## Danio rerio myhz1.1 – Myosin, heavy polypeptide 1.1, skeletal muscle [B8A568]

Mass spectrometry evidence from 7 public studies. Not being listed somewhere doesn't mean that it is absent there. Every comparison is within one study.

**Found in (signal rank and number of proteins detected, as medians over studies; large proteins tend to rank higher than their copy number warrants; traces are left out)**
* larval trunk — #17 of 5700 (1 study)
* larva — #84 of 3700 (2 studies, 26 to 140)
* endothelial cells — #110 of 2000 (1 study)
* eye — #280 of 1700 (2 studies, 38 to 520)

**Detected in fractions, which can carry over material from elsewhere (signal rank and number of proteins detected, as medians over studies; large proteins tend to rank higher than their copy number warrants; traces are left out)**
* skeletal muscle, mitochondria — #27 of 1100 (1 study)